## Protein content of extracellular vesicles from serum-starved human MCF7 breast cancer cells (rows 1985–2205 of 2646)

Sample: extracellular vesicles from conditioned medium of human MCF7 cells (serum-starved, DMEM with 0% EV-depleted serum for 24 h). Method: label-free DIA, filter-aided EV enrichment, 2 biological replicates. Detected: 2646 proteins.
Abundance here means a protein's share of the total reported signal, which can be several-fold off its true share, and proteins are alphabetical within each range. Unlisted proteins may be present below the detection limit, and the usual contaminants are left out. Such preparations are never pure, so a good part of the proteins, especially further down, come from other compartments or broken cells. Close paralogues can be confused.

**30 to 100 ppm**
* ACAP2 – Arf-GAP with coiled-coil, ANK repeat and PH domain-containing protein 2 [Q15057]	annotated in: cell membrane and endosome membrane
* B3GAT3 – Galactosylgalactosylxylosylprotein 3-beta-glucuronosyltransferase 3 [O94766]	annotated in: Golgi
* BHMT – Betaine--homocysteine S-methyltransferase 1 [Q93088]	annotated in: cytoplasm and cytosol
* BMP1 – Bone morphogenetic protein 1 [P13497]	annotated in: Golgi and secreted
* CDA – Cytidine deaminase [P32320]
* CNN2 – Calponin-2 [Q99439]
* CRNKL1 – Crooked neck-like protein 1 [Q9BZJ0]	annotated in: nucleus
* DHX29 – ATP-dependent RNA helicase DHX29 [Q7Z478]	annotated in: cytoplasm
* ECH1 – Delta(3,5)-Delta(2,4)-dienoyl-CoA isomerase, mitochondrial [Q13011]	annotated in: mitochondrion and peroxisome
* FIS1 – Mitochondrial fission 1 protein [Q9Y3D6]	annotated in: mitochondrion and peroxisome
* GLRX – Glutaredoxin-1 [P35754]	annotated in: cytoplasm
* GRHL2 – Grainyhead-like protein 2 homolog [Q6ISB3]	annotated in: nucleus and membrane
* LAMA3 – Laminin subunit alpha-3 [Q16787]	annotated in: secreted and extracellular space
* MAPKAPK2 – MAP kinase-activated protein kinase 2 [P49137]	annotated in: cytoplasm and nucleus
* MARCKSL1 – MARCKS-related protein [P49006]	annotated in: cytoplasm and cytoskeleton
* MBOAT7 – Membrane-bound acylglycerophosphatidylinositol O-acyltransferase MBOAT7 [Q96N66]	annotated in: endoplasmic reticulum
* MEN1 – Menin [O00255]	annotated in: nucleus
* NEDD8 – Ubiquitin-like protein NEDD8 [Q15843]	annotated in: nucleus
* NUP88 – Nuclear pore complex protein Nup88 [Q99567]	annotated in: nucleus and nuclear pore complex
* OPRPN – Opiorphin prepropeptide [Q99935]	annotated in: secreted
* PLRG1 – Pleiotropic regulator 1 [O43660]	annotated in: nucleus
* PRKRA – Interferon-inducible double-stranded RNA-dependent protein kinase activator A [O75569]	annotated in: cytoplasm and perinuclear region
* PRSS22 – Brain-specific serine protease 4 [Q9GZN4]	annotated in: secreted
* RBM8A – RNA-binding protein 8A [Q9Y5S9]	annotated in: nucleus and cytoplasm
* SCAF4 – SR-related and CTD-associated factor 4 [O95104]	annotated in: nucleus
* SKIC2 – Superkiller complex protein 2 [Q15477]	annotated in: nucleus and cytoplasm
* SORT1 – Sortilin [Q99523]	annotated in: Golgi and endosome membrane
* STK10 – Serine/threonine-protein kinase 10 [O94804]	annotated in: cell membrane
* SUPT6H – Transcription elongation factor SPT6 [Q7KZ85]	annotated in: nucleus
* TBC1D10A – TBC1 domain family member 10A [Q9BXI6]	annotated in: cell projection and microvillus
* VBP1 – Prefoldin subunit 3 [P61758]	annotated in: cytoplasm and nucleus
* WDR11 – WD repeat-containing protein 11 [Q9BZH6]	annotated in: cytoplasm and cytoskeleton

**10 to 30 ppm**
* AASDHPPT – L-aminoadipate-semialdehyde dehydrogenase-phosphopantetheinyl transferase [Q9NRN7]	annotated in: cytoplasm and cytosol
* ABCF2 – ATP-binding cassette sub-family F member 2 [Q9UG63]
* ACSS2 – Acetyl-coenzyme A synthetase, cytoplasmic [Q9NR19]	annotated in: cytoplasm and cytosol
* AKAP9 – A-kinase anchor protein 9 [Q99996]	annotated in: Golgi and cytoplasm
* AKR1B1 – Aldo-keto reductase family 1 member B1 [P15121]	annotated in: cytoplasm
* ANO6 – Anoctamin-6 [Q4KMQ2]	annotated in: cell membrane
* ANXA6 – Annexin A6 [P08133]	annotated in: cytoplasm and melanosome
* AP3D1 – AP-3 complex subunit delta-1 [O14617]	annotated in: cytoplasm and Golgi
* AP3M1 – AP-3 complex subunit mu-1 [Q9Y2T2]	annotated in: Golgi and cytoplasmic vesicle membrane
* ARFGEF2 – Brefeldin A-inhibited guanine nucleotide-exchange protein 2 [Q9Y6D5]	annotated in: cytoplasm and membrane
* ASCC1 – Activating signal cointegrator 1 complex subunit 1 [Q8N9N2]	annotated in: nucleus
* ATP2A2 – Sarcoplasmic/endoplasmic reticulum calcium ATPase 2 [P16615]	annotated in: endoplasmic reticulum and sarcoplasmic reticulum membrane
* ATP9A – Probable phospholipid-transporting ATPase IIA [O75110]	annotated in: early endosome membrane and recycling endosome membrane
* AVL9 – Late secretory pathway protein AVL9 homolog [Q8NBF6]	annotated in: recycling endosome and membrane
* BAIAP2L1 – BAR/IMD domain-containing adapter protein 2-like 1 [Q9UHR4]	annotated in: cytoplasm and cytoskeleton
* BTAF1 – TATA-binding protein-associated factor 172 [O14981]	annotated in: nucleus
* CA12 – Carbonic anhydrase 12 [O43570]	annotated in: membrane and cell membrane
* CC2D1A – Coiled-coil and C2 domain-containing protein 1A [Q6P1N0]	annotated in: cytoplasm and nucleus
* CCDC93 – Coiled-coil domain-containing protein 93 [Q567U6]	annotated in: early endosome
* CCND1 – G1/S-specific cyclin-D1 [P24385]	annotated in: nucleus and cytoplasm
* CCZ1B/CCZ1 – Vacuolar fusion protein CCZ1 homolog B [P86790]	annotated in: lysosome
* CD109 – CD109 antigen [Q6YHK3]	annotated in: cell membrane
* CD14 – Monocyte differentiation antigen CD14 [P08571]	annotated in: cell membrane and secreted
* CD276 – CD276 antigen [Q5ZPR3]	annotated in: membrane
* CD58 – Lymphocyte function-associated antigen 3 [P19256]	annotated in: cell membrane
* CDC16 – Cell division cycle protein 16 homolog [Q13042]	annotated in: cytoplasm and cytoskeleton
* CDCA8 – Borealin [Q53HL2]	annotated in: nucleus and nucleolus
* CDK9 – Cyclin-dependent kinase 9 [P50750]	annotated in: nucleus and cytoplasm
* CFAP20 – Cilia- and flagella-associated protein 20 [Q9Y6A4]	annotated in: nucleus and cytoplasm
* CHD1 – Chromodomain-helicase-DNA-binding protein 1 [O14646]	annotated in: nucleus and cytoplasm
* CHI3L1 – Chitinase-3-like protein 1 [P36222]	annotated in: secreted and extracellular space
* CHST14 – Carbohydrate sulfotransferase 14 [Q8NCH0]	annotated in: Golgi
* CLIP1 – CAP-Gly domain-containing linker protein 1 [P30622]	annotated in: cytoplasm and cytoskeleton
* CLSTN2 – Calsyntenin-2 [Q9H4D0]	annotated in: postsynaptic cell membrane and endoplasmic reticulum
* CNOT7 – CCR4-NOT transcription complex subunit 7 [Q9UIV1]	annotated in: nucleus and cytoplasm
* CNOT9 – CCR4-NOT transcription complex subunit 9 [Q92600]	annotated in: nucleus and cytoplasm
* COG2 – Conserved oligomeric Golgi complex subunit 2 [Q14746]	annotated in: Golgi
* COL6A3 – Collagen alpha-3(VI) chain [P12111]	annotated in: secreted and extracellular space
* CPSF2 – Cleavage and polyadenylation specificity factor subunit 2 [Q9P2I0]	annotated in: nucleus
* CREBBP – CREB-binding protein [Q92793]	annotated in: cytoplasm and nucleus
* CTDP1 – RNA polymerase II subunit A C-terminal domain phosphatase [Q9Y5B0]	annotated in: nucleus and cytoplasm
* CTSF – Cathepsin F [Q9UBX1]	annotated in: lysosome
* DBNL – Drebrin-like protein [Q9UJU6]	annotated in: cytoplasm and cytoskeleton
* DCAF8 – DDB1- and CUL4-associated factor 8 [Q5TAQ9]	annotated in: nucleus and cytoplasm
* DDX27 – Probable ATP-dependent RNA helicase DDX27 [Q96GQ7]	annotated in: nucleus and nucleolus
* DECR1 – 2,4-dienoyl-CoA reductase [(3E)-enoyl-CoA-producing], mitochondrial [Q16698]	annotated in: mitochondrion
* DHCR7 – 7-dehydrocholesterol reductase [Q9UBM7]	annotated in: endoplasmic reticulum
* DHPS – Deoxyhypusine synthase [P49366]
* DIDO1 – Death-inducer obliterator 1 [Q9BTC0]	annotated in: cytoplasm and nucleus
* DLST – Dihydrolipoyllysine-residue succinyltransferase component of 2-oxoglutarate dehydrogenase complex, mitochondrial [P36957]	annotated in: mitochondrion and nucleus
* DYNLL2 – Dynein light chain 2, cytoplasmic [Q96FJ2]	annotated in: cytoplasm and cytoskeleton
* DYNLT3 – Dynein light chain Tctex-type 3 [P51808]	annotated in: nucleus and cytoplasm
* EFL1 – Elongation factor-like GTPase 1 [Q7Z2Z2]
* EIF2D – Eukaryotic translation initiation factor 2D [P41214]	annotated in: cytoplasm
* EML3 – Echinoderm microtubule-associated protein-like 3 [Q32P44]	annotated in: cytoplasm and cytoskeleton
* FAM83G – Protein FAM83G [A6ND36]	annotated in: cytoplasm and cytosol
* FBXL18 – F-box/LRR-repeat protein 18 [Q96ME1]
* FBXW11 – F-box/WD repeat-containing protein 11 [Q9UKB1]	annotated in: cytoplasm and nucleus
* FLOT2 – Flotillin-2 [Q14254]	annotated in: cell membrane and membrane
* FMR1 – Fragile X messenger ribonucleoprotein 1 [Q06787]	annotated in: cytoplasm and cytoplasmic ribonucleoprotein granule
* FUCA1 – Tissue alpha-L-fucosidase [P04066]	annotated in: lysosome
* GABPA – GA-binding protein alpha chain [Q06546]	annotated in: nucleus
* GDI1 – Rab GDP dissociation inhibitor alpha [P31150]	annotated in: cytoplasm and Golgi
* GET4 – Golgi to ER traffic protein 4 homolog [Q7L5D6]	annotated in: cytoplasm and cytosol
* GFAP – Glial fibrillary acidic protein [P14136]	annotated in: cytoplasm
* GGA1 – ADP-ribosylation factor-binding protein GGA1 [Q9UJY5]	annotated in: Golgi and endosome membrane
* GLIPR2 – Golgi-associated plant pathogenesis-related protein 1 [Q9H4G4]	annotated in: Golgi
* GLOD4 – Glyoxalase domain-containing protein 4 [Q9HC38]	annotated in: mitochondrion
* GMFB – Glia maturation factor beta [P60983]
* GNAQ – Guanine nucleotide-binding protein G(q) subunit alpha [P50148]	annotated in: cell membrane and Golgi
* GOLPH3 – Golgi phosphoprotein 3 [Q9H4A6]	annotated in: Golgi and mitochondrion
* GPHN – Gephyrin [Q9NQX3]	annotated in: postsynaptic cell membrane and cell membrane
* GTF2F1 – General transcription factor IIF subunit 1 [P35269]	annotated in: nucleus
* GTF3C3 – General transcription factor 3C polypeptide 3 [Q9Y5Q9]	annotated in: nucleus
* GTF3C4 – General transcription factor 3C polypeptide 4 [Q9UKN8]	annotated in: nucleus
* GTF3C5 – General transcription factor 3C polypeptide 5 [Q9Y5Q8]	annotated in: nucleus
* GTPBP4 – GTP-binding protein 4 [Q9BZE4]	annotated in: nucleus and nucleolus
* HGH1 – Protein HGH1 homolog [Q9BTY7]
* HMCES – Abasic site processing protein HMCES [Q96FZ2]	annotated in: chromosome
* HRAS – GTPase HRas [P01112]	annotated in: cell membrane and Golgi
* HRG – Histidine-rich glycoprotein [P04196]	annotated in: secreted
* IGBP1 – Immunoglobulin-binding protein 1 [P78318]	annotated in: cytoplasm
* ILK – Scaffold protein ILK [Q13418]	annotated in: cell junction and focal adhesion
* IMPA1 – Inositol monophosphatase 1 [P29218]	annotated in: cytoplasm
* INTS1 – Integrator complex subunit 1 [Q8N201]	annotated in: nucleus
* INTS3 – Integrator complex subunit 3 [Q68E01]	annotated in: nucleus and cytoplasm
* IPO5 – Importin-5 [O00410]	annotated in: cytoplasm and nucleus
* ITGAM – Integrin alpha-M [P11215]	annotated in: cell membrane and membrane raft
* JPT2 – Jupiter microtubule associated homolog 2 [Q9H910]	annotated in: cytoplasm and nucleus
* KEAP1 – Kelch-like ECH-associated protein 1 [Q14145]	annotated in: cytoplasm and nucleus
* KIF23 – Kinesin-like protein KIF23 [Q02241]	annotated in: nucleus and cytoplasm
* KIF4A – Chromosome-associated kinesin KIF4A [O95239]	annotated in: nucleus and cytoplasm
* LLGL1 – Lethal(2) giant larvae protein homolog 1 [Q15334]	annotated in: early endosome membrane and Golgi
* LRRC15 – Leucine-rich repeat-containing protein 15 [Q8TF66]	annotated in: cell membrane
* MB21D2 – Nucleotidyltransferase MB21D2 [Q8IYB1]
* METTL16 – RNA N(6)-adenosine-methyltransferase METTL16 [Q86W50]	annotated in: nucleus and cytoplasm
* MNDA – Myeloid cell nuclear differentiation antigen [P41218]	annotated in: nucleus and cytoplasm
* MON2 – Protein MON2 homolog [Q7Z3U7]	annotated in: early endosome membrane
* MSI2 – RNA-binding protein Musashi homolog 2 [Q96DH6]	annotated in: cytoplasm
* NCAPG – Condensin complex subunit 3 [Q9BPX3]	annotated in: nucleus and cytoplasm
* NELFE – Negative elongation factor E [P18615]	annotated in: nucleus and chromosome
* NEMF – Ribosome quality control complex subunit NEMF [O60524]	annotated in: cytoplasm and cytosol
* NIF3L1 – NIF3-like protein 1 [Q9GZT8]	annotated in: cytoplasm and nucleus
* NLE1 – Notchless protein homolog 1 [Q9NVX2]	annotated in: nucleus and nucleolus
* NOL6 – Nucleolar protein 6 [Q9H6R4]	annotated in: nucleus and nucleolus
* NOTCH3 – Neurogenic locus notch homolog protein 3 [Q9UM47]	annotated in: cell membrane and nucleus
* NT5E – 5'-nucleotidase [P21589]	annotated in: cell membrane
* NUP214 – Nuclear pore complex protein Nup214 [P35658]	annotated in: nucleus and nuclear pore complex
* OSBP – Oxysterol-binding protein 1 [P22059]	annotated in: cytoplasm and cytosol
* PARVA – Alpha-parvin [Q9NVD7]	annotated in: cell junction and focal adhesion
* PAWR – PRKC apoptosis WT1 regulator protein [Q96IZ0]	annotated in: cytoplasm and nucleus
* PCID2 – PCI domain-containing protein 2 [Q5JVF3]	annotated in: cytoplasm and nucleus
* PDPK1 – 3-phosphoinositide-dependent protein kinase 1 [O15530]	annotated in: cytoplasm and nucleus
* PGAM5 – Serine/threonine-protein phosphatase PGAM5, mitochondrial [Q96HS1]	annotated in: mitochondrion
* PGM2L1 – Glucose 1,6-bisphosphate synthase [Q6PCE3]	annotated in: cytoplasm and cytosol
* PHKB – Phosphorylase b kinase regulatory subunit beta [Q93100]	annotated in: cell membrane
* PITPNA – Phosphatidylinositol transfer protein alpha isoform [Q00169]	annotated in: cytoplasm and nucleus
* PLK1 – Serine/threonine-protein kinase PLK1 [P53350]	annotated in: nucleus and chromosome
* PLSCR3 – Phospholipid scramblase 3 [Q9NRY6]	annotated in: mitochondrion and nucleus
* PNPO – Pyridoxine-5'-phosphate oxidase [Q9NVS9]
* POLA1 – DNA polymerase alpha catalytic subunit [P09884]	annotated in: nucleus and cytoplasm
* POLR2A – DNA-directed RNA polymerase II subunit RPB1 [P24928]	annotated in: nucleus and cytoplasm
* POLR2B – DNA-directed RNA polymerase II subunit RPB2 [P30876]	annotated in: nucleus
* POLR2H – DNA-directed RNA polymerases I, II, and III subunit RPABC3 [P52434]	annotated in: nucleus and nucleolus
* PPP2R5E – Serine/threonine-protein phosphatase 2A 56 kDa regulatory subunit epsilon isoform [Q16537]	annotated in: cytoplasm
* PPP5C – Serine/threonine-protein phosphatase 5 [P53041]	annotated in: nucleus and cytoplasm
* PRCP – Lysosomal Pro-X carboxypeptidase [P42785]	annotated in: lysosome
* PRDX4 – Peroxiredoxin-4 [Q13162]	annotated in: cytoplasm and endoplasmic reticulum
* PRG2 – Bone marrow proteoglycan [P13727]	annotated in: secreted and cytoplasmic vesicle
* PRKCI – Protein kinase C iota type [P41743]	annotated in: cytoplasm and membrane
* PRRC2B – Protein PRRC2B [Q5JSZ5]
* PTGDS – Prostaglandin-H2 D-isomerase [P41222]	annotated in: rough endoplasmic reticulum and nucleus
* PTGR2 – Prostaglandin reductase 2 [Q8N8N7]	annotated in: cytoplasm
* PUM1 – Pumilio homolog 1 [Q14671]	annotated in: cytoplasm and p-body
* RABL6 – Rab-like protein 6 [Q3YEC7]	annotated in: cytoplasm and nucleus
* RANBP10 – Ran-binding protein 10 [Q6VN20]	annotated in: cytoplasm and cytosol
* RAP1B – Ras-related protein Rap-1b [P61224]	annotated in: cell membrane and cytoplasm
* REPS1 – RalBP1-associated Eps domain-containing protein 1 [Q96D71]	annotated in: membrane and clathrin-coated pit
* RETN – Resistin [Q9HD89]	annotated in: secreted
* RING1 – E3 ubiquitin-protein ligase RING1 [Q06587]	annotated in: nucleus
* RNASE2 – Non-secretory ribonuclease [P10153]	annotated in: lysosome and cytoplasmic granule
* RNF213 – E3 ubiquitin-protein ligase RNF213 [Q63HN8]	annotated in: cytoplasm and cytosol
* RPRD1A – Regulation of nuclear pre-mRNA domain-containing protein 1A [Q96P16]	annotated in: nucleus
* S100B – Protein S100-B [P04271]	annotated in: cytoplasm and nucleus
* SAFB2 – Scaffold attachment factor B2 [Q14151]	annotated in: cytoplasm and nucleus
* SAMHD1 – Deoxynucleoside triphosphate triphosphohydrolase SAMHD1 [Q9Y3Z3]	annotated in: nucleus and chromosome
* SAP30BP – SAP30-binding protein [Q9UHR5]	annotated in: nucleus
* SGSH – N-sulphoglucosamine sulphohydrolase [P51688]	annotated in: lysosome
* SLC30A1 – Proton-coupled zinc antiporter SLC30A1 [Q9Y6M5]	annotated in: cell membrane and basolateral cell membrane
* SLC39A6 – Zinc transporter ZIP6 [Q13433]	annotated in: cell membrane and cell projection
* SNW1 – SNW domain-containing protein 1 [Q13573]	annotated in: nucleus
* SOD1 – Superoxide dismutase [Cu-Zn] [P00441]	annotated in: cytoplasm and nucleus
* SPG21 – Maspardin [Q9NZD8]	annotated in: cytoplasm and cytosol
* SRP19 – Signal recognition particle 19 kDa protein [P09132]	annotated in: cytoplasm and nucleus
* SRPK1 – SRSF protein kinase 1 [Q96SB4]	annotated in: cytoplasm and nucleus
* SRPK2 – SRSF protein kinase 2 [P78362]	annotated in: cytoplasm and nucleus
* STAT5B – Signal transducer and activator of transcription 5B [P51692]	annotated in: cytoplasm and nucleus
* STRN – Striatin [O43815]	annotated in: cytoplasm and membrane
* STX7 – Syntaxin-7 [O15400]	annotated in: early endosome membrane
* SURF4 – Surfeit locus protein 4 [O15260]	annotated in: endoplasmic reticulum and Golgi
* SYT1 – Synaptotagmin-1 [P21579]	annotated in: cytoplasmic vesicle and secretory vesicle membrane
* TBC1D23 – TBC1 domain family member 23 [Q9NUY8]	annotated in: Golgi and cytoplasmic vesicle
* TBC1D5 – TBC1 domain family member 5 [Q92609]	annotated in: endosome membrane and cytoplasmic vesicle
* TBCA – Tubulin-specific chaperone A [O75347]	annotated in: cytoplasm and cytoskeleton
* TGOLN2 – Trans-Golgi network integral membrane protein 2 [O43493]	annotated in: cell membrane and Golgi
* THOC6 – THO complex subunit 6 [Q86W42]	annotated in: nucleus
* TMED7 – Transmembrane emp24 domain-containing protein 7 [Q9Y3B3]	annotated in: endoplasmic reticulum and Golgi
* TMEM30B – Cell cycle control protein 50B [Q3MIR4]	annotated in: cell membrane
* TMEM43 – Transmembrane protein 43 [Q9BTV4]	annotated in: endoplasmic reticulum and nucleus
* TOM1L1 – TOM1-like protein 1 [O75674]	annotated in: Golgi and endosome membrane
* TPBG – Trophoblast glycoprotein [Q13641]	annotated in: cell membrane
* TPT1 – Translationally-controlled tumor protein [P13693]	annotated in: cytoplasm
* TRAF2 – TNF receptor-associated factor 2 [Q12933]	annotated in: cytoplasm
* TRIM29 – Tripartite motif-containing protein 29 [Q14134]	annotated in: cytoplasm and lysosome
* TSPAN15 – Tetraspanin-15 [O95858]	annotated in: cell membrane and late endosome membrane
* TSR1 – Pre-rRNA-processing protein TSR1 homolog [Q2NL82]	annotated in: nucleus and nucleolus
* TUBA1A – Tubulin alpha-1A chain [Q71U36]	annotated in: cytoplasm and cytoskeleton
* UBE2L3 – Ubiquitin-conjugating enzyme E2 L3 [P68036]	annotated in: nucleus and cytoplasm
* UBE3A – Ubiquitin-protein ligase E3A [Q05086]	annotated in: cytoplasm and nucleus
* UBFD1 – Ubiquitin domain-containing protein UBFD1 [O14562]
* UNC119B – Protein unc-119 homolog B [A6NIH7]	annotated in: cell projection and cilium
* VAPB – Vesicle-associated membrane protein-associated protein B/C [O95292]	annotated in: endoplasmic reticulum
* VDAC3 – Non-selective voltage-gated ion channel VDAC3 [Q9Y277]	annotated in: mitochondrion and membrane
* VPS51 – Vacuolar protein sorting-associated protein 51 homolog [Q9UID3]	annotated in: Golgi and recycling endosome
* WASHC4 – WASH complex subunit 4 [Q2M389]	annotated in: early endosome
* WDR26 – WD repeat-containing protein 26 [Q9H7D7]	annotated in: cytoplasm and nucleus
* WWP1 – NEDD4-like E3 ubiquitin-protein ligase WWP1 [Q9H0M0]	annotated in: cytoplasm and cell membrane
* ZC3H4 – Zinc finger CCCH domain-containing protein 4 [Q9UPT8]	annotated in: chromosome
* ZNF217 – Zinc finger protein 217 [O75362]	annotated in: nucleus